Entomoglyceroporin 4, isoform F (Eglp4), Drosophila melanogaster [A0A0B4KFZ1]

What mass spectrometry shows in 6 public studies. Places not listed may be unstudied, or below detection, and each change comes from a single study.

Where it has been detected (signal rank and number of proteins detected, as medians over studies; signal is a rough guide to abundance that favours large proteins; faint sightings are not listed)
whole body — #560 of 4300 (2 studies, 430 to 690)
prepupa — #720 of 6900 (1 study)
larva — #1100 of 5100 (2 studies, 280 to 2000)
flight muscle — #890 of 2200 (1 study)

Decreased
dissected guts of adult female Drosophila melanogaster | P. entomophila infection (16 h) vs uninfected | 2.5x (n=5)